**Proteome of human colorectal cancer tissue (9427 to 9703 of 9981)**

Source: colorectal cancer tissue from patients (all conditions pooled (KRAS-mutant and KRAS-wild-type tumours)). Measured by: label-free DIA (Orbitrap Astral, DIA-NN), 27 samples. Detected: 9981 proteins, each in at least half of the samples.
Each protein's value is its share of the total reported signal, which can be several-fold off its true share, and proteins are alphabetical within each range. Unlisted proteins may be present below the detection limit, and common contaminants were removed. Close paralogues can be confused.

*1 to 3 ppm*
* ADAM8 – Disintegrin and metalloproteinase domain-containing protein 8
* ADAT1 – tRNA-specific adenosine deaminase 1
* ADGRG3 – Adhesion G protein-coupled receptor G3
* ADSS1 – Adenylosuccinate synthetase isozyme 1
* AKR1C4 – Aldo-keto reductase family 1 member C4
* ALOX15B – Polyunsaturated fatty acid lipoxygenase ALOX15B
* ALPK1 – Alpha-protein kinase 1
* ANGPT2 – Angiopoietin-2
* ANKRD11 – Ankyrin repeat domain-containing protein 11
* ANKRD49 – Ankyrin repeat domain-containing protein 49
* APC – Adenomatous polyposis coli protein
* APPBP2 – Amyloid protein-binding protein 2
* ARHGAP23 – Rho GTPase-activating protein 23
* ARHGEF25 – Rho guanine nucleotide exchange factor 25
* ARHGEF26 – Rho guanine nucleotide exchange factor 26
* ARHGEF3 – Rho guanine nucleotide exchange factor 3
* ARL4C – ADP-ribosylation factor-like protein 4C
* ARMC5 – Armadillo repeat-containing protein 5
* ASB8 – Ankyrin repeat and SOCS box protein 8
* ASCL2 – Achaete-scute homolog 2
* ASF1B – Histone chaperone ASF1B
* ATF6B – Cyclic AMP-dependent transcription factor ATF-6 beta
* ATG14 – Beclin 1-associated autophagy-related key regulator
* AXIN1 – Axin-1
* B3GALNT2 – UDP-GalNAc:beta-1,3-N-acetylgalactosaminyltransferase 2
* BBC3 – Bcl-2-binding component 3, isoforms 1/2
* BMPR2 – Bone morphogenetic protein receptor type-2
* BORA – Protein aurora borealis
* BTNL8 – Butyrophilin-like protein 8
* C1orf43 – Protein C1orf43
* CARD6 – Caspase recruitment domain-containing protein 6
* CBX6 – Chromobox protein homolog 6
* CELSR1 – Cadherin EGF LAG seven-pass G-type receptor 1
* CEP20 – Centrosomal protein 20
* CEP83 – Centrosomal protein of 83 kDa
* CFHR3 – Complement factor H-related protein 3
* CHN1 – N-chimaerin
* CHRDL1 – Chordin-like protein 1
* CLCN6 – H(+)/Cl(-) exchange transporter 6
* CLK1 – Dual specificity protein kinase CLK1
* COQ2 – 4-hydroxybenzoate polyprenyltransferase, mitochondrial
* COX10 – Protoheme IX farnesyltransferase, mitochondrial
* CPA6 – Carboxypeptidase A6
* CREB3L1 – Cyclic AMP-responsive element-binding protein 3-like protein 1
* CRY2 – Cryptochrome-2
* CRYBB1 – Beta-crystallin B1
* CUEDC1 – CUE domain-containing protein 1
* CUL9 – Cullin-9
* CYP3A4 – Cytochrome P450 3A4
* DALRD3 – DALR anticodon-binding domain-containing protein 3
* DEAF1 – Deformed epidermal autoregulatory factor 1 homolog
* DENND1B – DENN domain-containing protein 1B
* DIAPH3 – Protein diaphanous homolog 3
* DNAJB9 – DnaJ homolog subfamily B member 9
* DNAJC12 – DnaJ homolog subfamily C member 12
* DNAJC6 – Auxilin
* DOT1L – Histone-lysine N-methyltransferase, H3 lysine-79 specific
* DSG3 – Desmoglein-3
* DTL – Denticleless protein homolog
* E2F3 – Transcription factor E2F3
* EBI3 – Interleukin-27 subunit beta
* ECM2 – Extracellular matrix protein 2
* EDRF1 – Erythroid differentiation-related factor 1
* ENTPD3 – Ectonucleoside triphosphate diphosphohydrolase 3
* ERG – Transcriptional regulator ERG
* ETS2 – Protein C-ets-2
* FAM135A – Protein FAM135A
* FAM89B – Leucine repeat adapter protein 25
* FASTKD3 – FAST kinase domain-containing protein 3, mitochondrial
* FBXL19 – F-box/LRR-repeat protein 19
* FBXL3 – F-box/LRR-repeat protein 3
* FBXO11 – F-box only protein 11
* FIBIN – Fin bud initiation factor homolog
* FLRT3 – Leucine-rich repeat transmembrane protein FLRT3
* FMO4 – Dimethylaniline monooxygenase [N-oxide-forming] 4
* FOLH1 – Glutamate carboxypeptidase 2
* FOXA1 – Hepatocyte nuclear factor 3-alpha
* FRS2 – Fibroblast growth factor receptor substrate 2
* FUOM – Fucose mutarotase
* FZD5 – Frizzled-5
* FZR1 – Fizzy-related protein homolog
* GEN1 – Flap endonuclease GEN homolog 1
* GFRA1 – GDNF family receptor alpha-1
* GFRA3 – GDNF family receptor alpha-3
* GP2 – Pancreatic secretory granule membrane major glycoprotein GP2
* GP6 – Platelet glycoprotein VI
* GPBP1 – Vasculin
* GPBP1L1 – Vasculin-like protein 1
* GPR15LG – Protein GPR15LG
* GPR39 – G-protein coupled receptor 39
* GRB10 – Growth factor receptor-bound protein 10
* GRK3 – G protein-coupled receptor kinase 3
* GTF3A – Transcription factor IIIA
* GTSE1 – G2 and S phase-expressed protein 1
* HBM – Hemoglobin subunit mu
* HERC3 – Probable E3 ubiquitin-protein ligase HERC3
* HES1 – Transcription factor HES-1
* HHLA2 – HERV-H LTR-associating protein 2
* HPD – 4-hydroxyphenylpyruvate dioxygenase
* ICE2 – Little elongation complex subunit 2
* IGHV1-69-2 – Immunoglobulin heavy variable 1-69-2
* IGKV1D-8 – Immunoglobulin kappa variable 1D-8
* IL1R1 – Interleukin-1 receptor type 1
* IL1R2 – Interleukin-1 receptor type 2
* IL32 – Interleukin-32
* IMMP1L – Mitochondrial inner membrane protease subunit 1
* IQCB1 – IQ calmodulin-binding motif-containing protein 1
* IRAK3 – Interleukin-1 receptor-associated kinase 3
* JAK3 – Tyrosine-protein kinase JAK3
* JOSD1 – Josephin-1
* KAT14 – Cysteine-rich protein 2-binding protein
* KATNBL1 – KATNB1-like protein 1
* KATNIP – Katanin-interacting protein
* KCTD15 – BTB/POZ domain-containing protein KCTD15
* KCTD6 – BTB/POZ domain-containing protein KCTD6
* KDR – Vascular endothelial growth factor receptor 2
* KIF14 – Kinesin-like protein KIF14
* KIF5C – Kinesin heavy chain isoform 5C
* KLHL12 – Kelch-like protein 12
* KLHL25 – Kelch-like protein 25
* KLK6 – Kallikrein-6
* KMO – Kynurenine 3-monooxygenase
* KNSTRN – Small kinetochore-associated protein
* LCORL – Ligand-dependent nuclear receptor corepressor-like protein
* LEFTY2 – Left-right determination factor 2
* LGR5 – Leucine-rich repeat-containing G-protein coupled receptor 5
* LIPT1 – Lipoyl amidotransferase LIPT1, mitochondrial
* LOXL4 – Lysyl oxidase homolog 4
* LRIG3 – Leucine-rich repeats and immunoglobulin-like domains protein 3
* LRRC31 – Leucine-rich repeat-containing protein 31
* LRRC58 – Leucine-rich repeat-containing protein 58
* LY6G6D – Lymphocyte antigen 6 complex locus protein G6d
* MACIR – Macrophage immunometabolism regulator
* MBNL3 – Muscleblind-like protein 3
* MCC – Colorectal mutant cancer protein
* MEF2C – Myocyte-specific enhancer factor 2C
* METTL25 – Probable methyltransferase-like protein 25
* METTL8 – tRNA N(3)-cytidine methyltransferase METTL8, mitochondrial
* MEX3C – RNA-binding E3 ubiquitin-protein ligase MEX3C
* MGRN1 – E3 ubiquitin-protein ligase MGRN1
* MMP10 – Stromelysin-2
* MMP25 – Matrix metalloproteinase-25
* MMP28 – Matrix metalloproteinase-28
* MTERF1 – Transcription termination factor 1, mitochondrial
* MUTYH – Adenine DNA glycosylase
* MYCT1 – Myc target protein 1
* MYRIP – Rab effector MyRIP
* MYZAP – Myocardial zonula adherens protein
* NCR3LG1 – Natural cytotoxicity triggering receptor 3 ligand 1
* NEFH – Neurofilament heavy polypeptide
* NEK4 – Serine/threonine-protein kinase Nek4
* NHERF4 – Na(+)/H(+) exchange regulatory cofactor NHE-RF4
* NOCT – Nocturnin
* NOMO1 – BOS complex subunit NOMO1
* NPAT – Protein NPAT
* NPRL2 – GATOR1 complex protein NPRL2
* PAPPA – Pappalysin-1
* PARP2 – Poly [ADP-ribose] polymerase 2
* PBX3 – Pre-B-cell leukemia transcription factor 3
* PCDH18 – Protocadherin-18
* PCGF1 – Polycomb group RING finger protein 1
* PDCD7 – Programmed cell death protein 7
* PDE1A – Dual specificity calcium/calmodulin-dependent 3',5'-cyclic nucleotide phosphodiesterase 1A
* PDIA2 – Protein disulfide-isomerase A2
* PEX10 – Peroxisome biogenesis factor 10
* PEX26 – Peroxisome assembly protein 26
* PGAP6 – Post-GPI attachment to proteins factor 6
* PHLDA3 – Pleckstrin homology-like domain family A member 3
* PI15 – Peptidase inhibitor 15
* PI16 – Peptidase inhibitor 16
* PIAS2 – E3 SUMO-protein ligase PIAS2
* PIP5K1B – Phosphatidylinositol 4-phosphate 5-kinase type-1 beta
* PKP1 – Plakophilin-1
* PLAAT3 – Phospholipase A and acyltransferase 3
* PLCD4 – 1-phosphatidylinositol 4,5-bisphosphate phosphodiesterase delta-4
* PLEKHG2 – Pleckstrin homology domain-containing family G member 2
* POM121 – Nuclear envelope pore membrane protein POM 121
* POMT1 – Protein O-mannosyl-transferase 1
* POMT2 – Protein O-mannosyl-transferase 2
* PRELID3B – PRELI domain containing protein 3B
* PROZ – Vitamin K-dependent protein Z
* PTCD2 – Pentatricopeptide repeat-containing protein 2, mitochondrial
* QSER1 – Glutamine and serine-rich protein 1
* RAB40C – Ras-related protein Rab-40C
* RAB44 – Ras-related protein Rab-44
* RAD51C – DNA repair protein RAD51 homolog 3
* RASSF3 – Ras association domain-containing protein 3
* RBM41 – RNA-binding protein 41
* RBPMS2 – RNA-binding protein with multiple splicing 2
* RFTN2 – Raftlin-2
* RGS12 – Regulator of G-protein signaling 12
* RILPL1 – RILP-like protein 1
* RLF – Zinc finger protein Rlf
* RMI1 – RecQ-mediated genome instability protein 1
* RNF138 – E3 ubiquitin-protein ligase RNF138
* RNF168 – E3 ubiquitin-protein ligase RNF168
* RNPEPL1 – Aminopeptidase RNPEPL1
* RSAD2 – S-adenosylmethionine-dependent nucleotide dehydratase RSAD2
* SBNO2 – Protein strawberry notch homolog 2
* SCAPER – S phase cyclin A-associated protein in the endoplasmic reticulum
* SCEL – Sciellin
* SCLT1 – Sodium channel and clathrin linker 1
* SEC14L4 – SEC14-like protein 4
* SECTM1 – Secreted and transmembrane protein 1
* SEMA3A – Semaphorin-3A
* SETD9 – SET domain-containing protein 9
* SEZ6L2 – Seizure 6-like protein 2
* SFR1 – Swi5-dependent recombination DNA repair protein 1 homolog
* SH2D2A – SH2 domain-containing protein 2A
* SIAH1 – E3 ubiquitin-protein ligase SIAH1
* SIGLEC5 – Sialic acid-binding Ig-like lectin 5
* SIGLEC9 – Sialic acid-binding Ig-like lectin 9
* SKP2 – S-phase kinase-associated protein 2
* SLC25A26 – Mitochondrial S-adenosylmethionine carrier protein
* SLC25A33 – Solute carrier family 25 member 33
* SLC29A2 – Equilibrative nucleoside transporter 2
* SLC4A10 – Sodium-driven chloride bicarbonate exchanger
* SLC6A14 – Sodium- and chloride-dependent neutral and basic amino acid transporter B(0+)
* SLITRK6 – SLIT and NTRK-like protein 6
* SMARCD3 – SWI/SNF-related matrix-associated actin-dependent regulator of chromatin subfamily D member 3
* SNX16 – Sorting nexin-16
* SOWAHB – Ankyrin repeat domain-containing protein SOWAHB
* SPINDOC – Spindlin interactor and repressor of chromatin-binding protein
* SPOP – Speckle-type POZ protein
* SPRED1 – Sprouty-related, EVH1 domain-containing protein 1
* ST6GALNAC4 – Alpha-N-acetyl-neuraminyl-2,3-beta-galactosyl-1,3-N-acetyl-galactosaminide alpha-2,6-sialyltransferase
* STARD4 – StAR-related lipid transfer protein 4
* STC1 – Stanniocalcin-1
* STOML1 – Stomatin-like protein 1
* STRA6 – Receptor for retinol uptake STRA6
* STXBP4 – Syntaxin-binding protein 4
* STYK1 – Tyrosine-protein kinase STYK1
* TATDN2 – 3'-5' RNA nuclease TATDN2
* TBC1D12 – TBC1 domain family member 12
* TBC1D25 – TBC1 domain family member 25
* TBC1D8 – TBC1 domain family member 8
* TEC – Tyrosine-protein kinase Tec
* TERF1 – Telomeric repeat-binding factor 1
* TGFB2 – Transforming growth factor beta-2 proprotein
* THNSL2 – Threonine synthase-like 2
* TIGD2 – Tigger transposable element-derived protein 2
* TINAG – Tubulointerstitial nephritis antigen
* TIRAP – Toll/interleukin-1 receptor domain-containing adapter protein
* TMEM184A – Transmembrane protein 184A
* TMEM248 – Transmembrane protein 248
* TMTC4 – Protein O-mannosyl-transferase TMTC4
* TNFRSF11A – Tumor necrosis factor receptor superfamily member 11A
* TPSG1 – Tryptase gamma
* TRERF1 – Transcriptional-regulating factor 1
* TRPM7 – Transient receptor potential cation channel subfamily M member 7
* TTC8 – Tetratricopeptide repeat protein 8
* TUSC1 – Tumor suppressor candidate gene 1 protein
* TWNK – Twinkle mtDNA helicase
* UBE2Q2 – Ubiquitin-conjugating enzyme E2 Q2
* USP20 – Ubiquitin carboxyl-terminal hydrolase 20
* WDCP – WD repeat and coiled-coil-containing protein
* WDR25 – WD repeat-containing protein 25
* WDR76 – WD repeat-containing protein 76
* WHR1 – Winged helix repair factor 1
* WNT2 – Protein Wnt-2
* WWC2 – Protein WWC2
* YJU2B – Probable splicing factor YJU2B
* ZBTB1 – Zinc finger and BTB domain-containing protein 1
* ZBTB14 – Zinc finger and BTB domain-containing protein 14
* ZBTB40 – Zinc finger and BTB domain-containing protein 40
* ZBTB44 – Zinc finger and BTB domain-containing protein 44
* ZDHHC21 – Palmitoyltransferase ZDHHC21
* ZFP36 – mRNA decay activator protein ZFP36
* ZFP64 – Zinc finger protein 64
* ZMAT3 – Zinc finger matrin-type protein 3
* ZMYM1 – Zinc finger MYM-type protein 1
* ZNF276 – Zinc finger protein 276
* ZNF48 – Zinc finger protein 48
* ZNF597 – Zinc finger protein 597
* ZNF654 – Zinc finger protein 654
* ZRSR2 – U2 small nuclear ribonucleoprotein auxiliary factor 35 kDa subunit-related protein 2
* ZSCAN18 – Zinc finger and SCAN domain-containing protein 18